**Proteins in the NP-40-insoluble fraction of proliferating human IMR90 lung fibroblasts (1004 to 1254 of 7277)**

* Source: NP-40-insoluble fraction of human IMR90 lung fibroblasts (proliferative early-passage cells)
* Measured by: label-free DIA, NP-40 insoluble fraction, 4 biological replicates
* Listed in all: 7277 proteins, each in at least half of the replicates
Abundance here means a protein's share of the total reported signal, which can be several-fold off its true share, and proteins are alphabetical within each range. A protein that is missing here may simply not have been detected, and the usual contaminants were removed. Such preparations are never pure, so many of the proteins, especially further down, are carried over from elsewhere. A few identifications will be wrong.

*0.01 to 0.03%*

| Gene | Description | Annotated in |
| --- | --- | --- |
| AACS | Acetoacetyl-CoA synthetase | cytoplasm and cytosol |
| AARS2 | Alanine--tRNA ligase, mitochondrial | mitochondrion |
| ACSL3 | Fatty acid CoA ligase Acsl3 | mitochondrion and peroxisome |
| ACVR1B | Activin receptor type-1B | cell membrane |
| ADH5 | Alcohol dehydrogenase class-3 | cytoplasm |
| ADRM1 | Proteasomal ubiquitin receptor ADRM1 | cytoplasm and nucleus |
| ADSL | Adenylosuccinate lyase |  |
| AGPAT1 | 1-acyl-sn-glycerol-3-phosphate acyltransferase alpha | endoplasmic reticulum |
| ALCAM | CD166 antigen | cell membrane and cell projection |
| ALG11 | GDP-Man:Man(3)GlcNAc(2)-PP-Dol alpha-1,2-mannosyltransferase | endoplasmic reticulum |
| ANKRD46 | Ankyrin repeat domain-containing protein 46 | membrane |
| AP1B1 | AP-1 complex subunit beta-1 | Golgi and cytoplasmic vesicle |
| AP3M1 | AP-3 complex subunit mu-1 | Golgi and cytoplasmic vesicle membrane |
| ARF6 | ADP-ribosylation factor 6 | cytoplasm and cytosol |
| ARL1 | ADP-ribosylation factor-like protein 1 | Golgi and membrane |
| ATG12 | Ubiquitin-like protein ATG12 | cytoplasm and preautophagosomal structure membrane |
| ATIC | Bifunctional purine biosynthesis protein ATIC | cytoplasm and cytosol |
| ATP6AP1 | V-type proton ATPase subunit S1 | endoplasmic reticulum and cytoplasmic vesicle |
| B3GALT6 | Beta-1,3-galactosyltransferase 6 | Golgi |
| BCAT1 | Branched-chain-amino-acid aminotransferase, cytosolic | cytoplasm |
| BPNT1 | 3'(2'),5'-bisphosphate nucleotidase 1 |  |
| BZW2 | eIF5-mimic protein 1 | cytoplasm |
| CALR | Calreticulin | endoplasmic reticulum and cytoplasm |
| CAP1 | Adenylyl cyclase-associated protein 1 | cell membrane |
| CAPN1 | Calpain-1 catalytic subunit | cytoplasm and cell membrane |
| CAPZA1 | F-actin-capping protein subunit alpha-1 | cytoplasm and cytoskeleton |
| CARD16 | Caspase recruitment domain-containing protein 16 |  |
| CCNYL1 | Cyclin-Y-like protein 1 | cell membrane |
| CD320 | CD320 antigen | cell membrane |
| CD9 | CD9 antigen | cell membrane and membrane |
| CDKN1A | Cyclin-dependent kinase inhibitor 1 | cytoplasm and nucleus |
| CKAP5 | Cytoskeleton-associated protein 5 | cytoplasm and cytoskeleton |
| CLPX | ATP-dependent clpX-like chaperone, mitochondrial | mitochondrion |
| COG6 | Conserved oligomeric Golgi complex subunit 6 | Golgi |
| COMMD4 | COMM domain-containing protein 4 | cytoplasm and nucleus |
| COMT | Catechol O-methyltransferase | cytoplasm and cell membrane |
| COX6B1 | Cytochrome c oxidase subunit 6B1 | mitochondrion |
| COX6C | Cytochrome c oxidase subunit 6C | mitochondrion |
| CSNK1A1 | Casein kinase I isoform alpha | cytoplasm and cytoskeleton |
| CTNNA1 | Catenin alpha-1 | cytoplasm and cytoskeleton |
| CTNND1 | Catenin delta-1 | cell junction and adherens junction |
| CTSA | Lysosomal protective protein | lysosome |
| CYB5R1 | NADH-cytochrome b5 reductase 1 | membrane |
| CYFIP1 | Cytoplasmic FMR1-interacting protein 1 | cytoplasm and perinuclear region |
| DAZAP1 | DAZ-associated protein 1 | cytoplasm and nucleus |
| DDX18 | ATP-dependent RNA helicase DDX18 | nucleus and nucleolus |
| DDX27 | Probable ATP-dependent RNA helicase DDX27 | nucleus and nucleolus |
| DDX47 | Probable ATP-dependent RNA helicase DDX47 | nucleus and nucleolus |
| DDX6 | Probable ATP-dependent RNA helicase DDX6 | cytoplasm and p-body |
| DHCR24 | Delta(24)-sterol reductase | endoplasmic reticulum and Golgi |
| DHX30 | ATP-dependent RNA helicase DHX30 | cytoplasm and mitochondrion |
| DLD | Dihydrolipoyl dehydrogenase, mitochondrial | mitochondrion and nucleus |
| DNAJA2 | DnaJ homolog subfamily A member 2 | membrane |
| DNAJB1 | DnaJ homolog subfamily B member 1 | cytoplasm and nucleus |
| DNAJC11 | DnaJ homolog subfamily C member 11 | mitochondrion |
| DRG1 | Developmentally-regulated GTP-binding protein 1 | nucleus and cytoplasm |
| DRG2 | Developmentally-regulated GTP-binding protein 2 | nucleus and cytoplasm |
| DYNC1LI1 | Cytoplasmic dynein 1 light intermediate chain 1 | cytoplasm and chromosome |
| DYNLL1 | Dynein light chain 1, cytoplasmic | cytoplasm and cytoskeleton |
| EDF1 | Endothelial differentiation-related factor 1 | cytoplasm and nucleus |
| EEF1E1 | Eukaryotic translation elongation factor 1 epsilon-1 | cytoplasm and cytosol |
| EI24 | Etoposide-induced protein 2.4 homolog | nucleus and cytoplasm |
| EIF2B4 | Translation initiation factor eIF2B subunit delta | cytoplasm and cytosol |
| EIF2S3 | Eukaryotic translation initiation factor 2 subunit 3 | cytoplasm and cytosol |
| EIF3B | Eukaryotic translation initiation factor 3 subunit B | cytoplasm and stress granule |
| EIF3M | Eukaryotic translation initiation factor 3 subunit M | cytoplasm |
| ELOVL1 | Very long chain fatty acid elongase 1 | endoplasmic reticulum |
| EMC2 | ER membrane protein complex subunit 2 | endoplasmic reticulum |
| EMC7 | Endoplasmic reticulum membrane protein complex subunit 7 | endoplasmic reticulum |
| EMG1 | Ribosomal RNA small subunit methyltransferase NEP1 | nucleus and nucleolus |
| EPHA2 | Ephrin type-A receptor 2 | cell membrane and cell projection |
| ERG28 | Ergosterol biosynthetic protein 28 homolog | endoplasmic reticulum |
| EXOC5 | Exocyst complex component 5 | cytoplasm and midbody |
| EXOSC5 | Exosome complex component RRP46 | nucleus and nucleolus |
| EXOSC9 | Exosome complex component RRP45 | cytoplasm and nucleus |
| FADS2 | Acyl-CoA 6-desaturase | endoplasmic reticulum |
| FHL1 | Four and a half LIM domains protein 1 | cytoplasm and nucleus |
| FRMD6 | FERM domain-containing protein 6 | cytoplasm and cell membrane |
| FYTTD1 | UAP56-interacting factor | nucleus and nucleoplasm |
| GALNT2 | Polypeptide N-acetylgalactosaminyltransferase 2 | Golgi and secreted |
| GAS6 | Growth arrest-specific protein 6 | secreted |
| GEMIN5 | Gem-associated protein 5 | nucleus and nucleoplasm |
| GMPS | GMP synthase [glutamine-hydrolyzing] | cytoplasm and cytosol |
| GNL3 | Guanine nucleotide-binding protein-like 3 | nucleus and nucleolus |
| GPS1 | COP9 signalosome complex subunit 1 | cytoplasm and nucleus |
| GSDME | Gasdermin-E | cell membrane and cytoplasm |
| GSTO1 | Glutathione S-transferase omega-1 | cytoplasm and cytosol |
| H1-1 | Histone H1.1 | nucleus and chromosome |
| HDAC2 | Histone deacetylase 2 | nucleus and cytoplasm |
| HEATR3 | HEAT repeat-containing protein 3 |  |
| HGS | Hepatocyte growth factor-regulated tyrosine kinase substrate | cytoplasm and early endosome membrane |
| HNRNPD | Heterogeneous nuclear ribonucleoprotein D0 | nucleus and cytoplasm |
| HSD17B12 | Very-long-chain 3-oxoacyl-CoA reductase | endoplasmic reticulum |
| IMP3 | U3 small nucleolar ribonucleoprotein protein IMP3 | nucleus and nucleolus |
| INF2 | Inverted formin-2 | cytoplasm and perinuclear region |
| IPO4 | Importin-4 | cytoplasm and nucleus |
| ITGA2 | Integrin alpha-2 | membrane |
| KPNA1 | Importin subunit alpha-5 | cytoplasm and nucleus |
| KRR1 | KRR1 small subunit processome component homolog | nucleus and nucleolus |
| LAMTOR4 | Ragulator complex protein LAMTOR4 | lysosome |
| LBR | Delta(14)-sterol reductase LBR | nucleus and endoplasmic reticulum |
| LDLR | Low-density lipoprotein receptor | cell membrane and membrane |
| LIMA1 | LIM domain and actin-binding protein 1 | cytoplasm and cell junction |
| LMAN1 | Protein ERGIC-53 | endoplasmic reticulum and Golgi |
| LSM12 | Protein LSM12 | cytoplasm |
| LYPLA1 | Acyl-protein thioesterase 1 | cytoplasm and cell membrane |
| MAP2K3 | Dual specificity mitogen-activated protein kinase kinase 3 |  |
| MARCHF5 | E3 ubiquitin-protein ligase MARCHF5 | mitochondrion and endoplasmic reticulum |
| MAT2A | S-adenosylmethionine synthase isoform type-2 |  |
| MAVS | Mitochondrial antiviral-signaling protein | mitochondrion and peroxisome |
| MCM4 | DNA replication licensing factor MCM4 | nucleus and chromosome |
| MDH2 | Malate dehydrogenase, mitochondrial | mitochondrion |
| MEAK7 | MTOR-associated protein MEAK7 | membrane and cytoplasm |
| MMS19 | MMS19 nucleotide excision repair protein homolog | nucleus and cytoplasm |
| MPDU1 | Mannose-P-dolichol utilization defect 1 protein | membrane |
| MRPL11 | Large ribosomal subunit protein uL11m | mitochondrion |
| MRPL2 | Large ribosomal subunit protein uL2m | mitochondrion |
| MRPL24 | Large ribosomal subunit protein uL24m | mitochondrion |
| MRPL3 | Large ribosomal subunit protein uL3m | mitochondrion |
| MRPL39 | Large ribosomal subunit protein mL39 | mitochondrion |
| MRPL48 | Large ribosomal subunit protein mL48 | mitochondrion |
| MRPS12 | Small ribosomal subunit protein uS12m | mitochondrion |
| MRPS21 | Small ribosomal subunit protein bS21m | mitochondrion |
| MRPS27 | Small ribosomal subunit protein mS27 |  |
| MRPS28 | Small ribosomal subunit protein bS1m | mitochondrion |
| MRPS7 | Small ribosomal subunit protein uS7m | mitochondrion |
| MSH2 | DNA mismatch repair protein Msh2 | nucleus and chromosome |
| MSN | Moesin | cell membrane and cytoplasm |
| MT-ND1 | NADH-ubiquinone oxidoreductase chain 1 | mitochondrion |
| MTDH | Protein LYRIC | endoplasmic reticulum and nucleus |
| MYBBP1A | Myb-binding protein 1A | cytoplasm and nucleus |
| MYH14 | Myosin-14 |  |
| NAA15 | N-alpha-acetyltransferase 15, NatA auxiliary subunit | cytoplasm and nucleus |
| NAGK | N-acetyl-D-glucosamine kinase |  |
| NANS | N-acetylneuraminate-9-phosphate synthase |  |
| NCAPD2 | Condensin complex subunit 1 | nucleus and cytoplasm |
| NCKAP1 | Nck-associated protein 1 | cell membrane and cell projection |
| NCOA5 | Nuclear receptor coactivator 5 | nucleus |
| NDUFB1 | NADH dehydrogenase [ubiquinone] 1 beta subcomplex subunit 1 | mitochondrion |
| NDUFB10 | NADH dehydrogenase [ubiquinone] 1 beta subcomplex subunit 10 | mitochondrion |
| NDUFB5 | NADH dehydrogenase [ubiquinone] 1 beta subcomplex subunit 5, mitochondrial | mitochondrion |
| NDUFS1 | NADH-ubiquinone oxidoreductase 75 kDa subunit, mitochondrial | mitochondrion |
| NDUFS3 | NADH dehydrogenase [ubiquinone] iron-sulfur protein 3, mitochondrial | mitochondrion |
| NDUFV2 | NADH dehydrogenase [ubiquinone] flavoprotein 2, mitochondrial | mitochondrion |
| NOL6 | Nucleolar protein 6 | nucleus and nucleolus |
| NUMB | Protein numb homolog | cell membrane and endosome membrane |
| NUP107 | Nuclear pore complex protein Nup107 | nucleus and nuclear pore complex |
| NUP43 | Nucleoporin Nup43 | chromosome and centromere |
| OGT | UDP-N-acetylglucosamine--peptide N-acetylglucosaminyltransferase 110 kDa subunit | nucleus and cytoplasm |
| P3H4 | Endoplasmic reticulum protein SC65 | endoplasmic reticulum |
| P4HA1 | Prolyl 4-hydroxylase subunit alpha-1 | endoplasmic reticulum |
| PABPC1 | Polyadenylate-binding protein |  |
| PALLD | Palladin | cytoplasm and cytoskeleton |
| PCDHGB5 | Protocadherin gamma-B5 | cell membrane |
| PDLIM5 | PDZ and LIM domain protein 5 | postsynaptic density and presynapse |
| PFKM | ATP-dependent 6-phosphofructokinase, muscle type | cytoplasm |
| PHLDA3 | Pleckstrin homology-like domain family A member 3 | cytoplasm and membrane |
| PITRM1 | Presequence protease, mitochondrial | mitochondrion |
| PLS3 | Plastin-3 | cytoplasm |
| PLXNB2 | Plexin-B2 | cell membrane |
| POLR1C | DNA-directed RNA polymerases I and III subunit RPAC1 | nucleus and nucleolus |
| POLR1E | DNA-directed RNA polymerase I subunit RPA49 | nucleus and nucleolus |
| PPP1R12A | Protein phosphatase 1 regulatory subunit 12A | cytoplasm and cytoskeleton |
| PPP6C | Serine/threonine-protein phosphatase 6 catalytic subunit | mitochondrion and cytoplasm |
| PRDX2 | Peroxiredoxin-2 | cytoplasm |
| PRDX4 | Peroxiredoxin-4 | cytoplasm and endoplasmic reticulum |
| PRMT1 | Protein arginine N-methyltransferase 1 | nucleus and nucleoplasm |
| PRNP | Major prion protein | cell membrane and Golgi |
| PSMA3 | Proteasome subunit alpha type-3 | cytoplasm and nucleus |
| PSMD1 | 26S proteasome non-ATPase regulatory subunit 1 |  |
| PSMD6 | 26S proteasome non-ATPase regulatory subunit 6 |  |
| PSMG2 | Proteasome assembly chaperone 2 | nucleus |
| PTCD3 | Small ribosomal subunit protein mS39 | mitochondrion |
| PTTG1IP | Pituitary tumor-transforming gene 1 protein-interacting protein | membrane and cytoplasm |
| PUM3 | Pumilio homolog 3 | nucleus and nucleolus |
| PYCR3 | Pyrroline-5-carboxylate reductase 3 | cytoplasm |
| PYGL | Glycogen phosphorylase, liver form | cytoplasm and cytosol |
| RAB32 | Ras-related protein Rab-32 | mitochondrion and cytoplasmic vesicle |
| RACGAP1 | Rac GTPase-activating protein 1 | nucleus and cytoplasm |
| RAI14 | Ankycorbin | cytoplasm and cytoskeleton |
| RANBP1 | Ran-specific GTPase-activating protein |  |
| RCC1 | Regulator of chromosome condensation | nucleus and chromosome |
| RFC2 | Replication factor C subunit 2 | nucleus |
| RRP9 | U3 small nucleolar RNA-interacting protein 2 | nucleus and nucleolus |
| RTN4 | Reticulon-4 | endoplasmic reticulum and cell membrane |
| SART3 | Spliceosome associated factor 3, U4/U6 recycling protein |  |
| SCARB2 | Lysosome membrane protein 2 | lysosome |
| SCRN1 | Secernin-1 | cytoplasm |
| SDHA | Succinate dehydrogenase [ubiquinone] flavoprotein subunit, mitochondrial | mitochondrion |
| SDHB | Succinate dehydrogenase [ubiquinone] iron-sulfur subunit, mitochondrial | mitochondrion |
| SEC24B | Protein transport protein Sec24B | cytoplasmic vesicle and copii-coated vesicle membrane |
| SEPTIN2 | Septin-2 | cytoplasm and cytoskeleton |
| SERBP1 | SERPINE1 mRNA-binding protein 1 | cytoplasm and nucleus |
| SF3B5 | Splicing factor 3B subunit 5 | nucleus |
| SH3GL1 | Endophilin-A2 | cytoplasm and early endosome membrane |
| SHMT2 | Serine hydroxymethyltransferase, mitochondrial | mitochondrion and cytoplasm |
| SLC25A24 | Mitochondrial adenyl nucleotide antiporter SLC25A24 | mitochondrion |
| SLC35B2 | Adenosine 3'-phospho 5'-phosphosulfate transporter 1 | Golgi |
| SLC39A14 | Metal cation symporter ZIP14 | cell membrane and apical cell membrane |
| SLC3A2 | Amino acid transporter heavy chain SLC3A2 | apical cell membrane and cell membrane |
| SLC67A1 | Solute carrier family 67 member A1 | apical cell membrane |
| SLFN5 | Schlafen family member 5 |  |
| SMAD3 | Mothers against decapentaplegic homolog 3 | cytoplasm and nucleus |
| SMARCE1 | SWI/SNF-related matrix-associated actin-dependent regulator of chromatin subfamily E member 1 | nucleus |
| SNRNP40 | U5 small nuclear ribonucleoprotein 40 kDa protein | nucleus |
| SNX12 | Sorting nexin-12 | membrane |
| SNX27 | Sorting nexin-27 | early endosome membrane and cytoplasm |
| SOAT1 | Sterol O-acyltransferase 1 | endoplasmic reticulum |
| SPATS2L | SPATS2-like protein | cytoplasm and nucleus |
| STOML2 | Stomatin-like protein 2, mitochondrial | cell membrane and mitochondrion |
| STX12 | Syntaxin-12 | endosome membrane and Golgi |
| STX5 | Syntaxin-5 | endoplasmic reticulum and Golgi |
| STXBP3 | Syntaxin-binding protein 3 | cytoplasm and cytosol |
| SUCLG1 | Succinate--CoA ligase [ADP/GDP-forming] subunit alpha, mitochondrial | mitochondrion |
| SURF4 | Surfeit locus protein 4 | endoplasmic reticulum and Golgi |
| TAX1BP1 | Tax1-binding protein 1 | cytoplasm and mitochondrion |
| TBL2 | Transducin beta-like protein 2 |  |
| TEX264 | Testis-expressed protein 264 | endoplasmic reticulum and cytoplasmic vesicle |
| TEX30 | Testis-expressed protein 30 |  |
| TGFB1I1 | Transforming growth factor beta-1-induced transcript 1 protein | cell junction and focal adhesion |
| TGFBR2 | TGF-beta receptor type-2 | cell membrane and membrane raft |
| THOC3 | THO complex subunit 3 | nucleus |
| THOC6 | THO complex subunit 6 | nucleus |
| TIMM44 | Mitochondrial import inner membrane translocase subunit TIM44 | mitochondrion |
| TKT | Transketolase |  |
| TMED3 | Transmembrane emp24 domain-containing protein 3 | endoplasmic reticulum and Golgi |
| TMEM47 | Transmembrane protein 47 | membrane and cell junction |
| TMEM59 | Transmembrane protein 59 | late endosome membrane and lysosome |
| TMX2 | Thioredoxin-related transmembrane protein 2 | endoplasmic reticulum and mitochondrion |
| TNFRSF10B | Tumor necrosis factor receptor superfamily member 10B | membrane |
| TOMM22 | Mitochondrial import receptor subunit TOM22 homolog | mitochondrion |
| TOP2A | DNA topoisomerase 2-alpha | cytoplasm and nucleus |
| TOP2B | DNA topoisomerase 2-beta | nucleus and nucleolus |
| TOR1AIP1 | Torsin-1A-interacting protein 1 | nucleus |
| TPI1 | Triosephosphate isomerase | cytoplasm |
| TPM3 | Tropomyosin alpha-3 chain | cytoplasm and cytoskeleton |
| TRMT1 | tRNA (guanine(26)-N(2))-dimethyltransferase | mitochondrion and nucleus |
| TUSC3 | Dolichyl-diphosphooligosaccharide--protein glycosyltransferase subunit TUSC3 | endoplasmic reticulum |
| TXNL1 | Thioredoxin-like protein 1 | cytoplasm and nucleus |
| UBA1 | Ubiquitin-like modifier-activating enzyme 1 | cytoplasm and mitochondrion |
| UCHL1 | Ubiquitin carboxyl-terminal hydrolase isozyme L1 | cytoplasm and endoplasmic reticulum |
| UCK2 | Uridine-cytidine kinase 2 |  |
| UFM1 | Ubiquitin-fold modifier 1 | nucleus and cytoplasm |
| UMPS | Uridine 5'-monophosphate synthase |  |
| UQCRC1 | Cytochrome b-c1 complex subunit 1, mitochondrial | mitochondrion |
| USP14 | Ubiquitin carboxyl-terminal hydrolase 14 | cytoplasm and cell membrane |
| VAMP7 | Vesicle-associated membrane protein 7 | cytoplasmic vesicle and secretory vesicle membrane |
| VCL | Vinculin | cell membrane and cell junction |
| WARS1 | Tryptophan--tRNA ligase, cytoplasmic | cytoplasm |
| YBX3 | Y-box-binding protein 3 | cytoplasm and nucleus |
| YWHAQ | 14-3-3 protein theta | cytoplasm |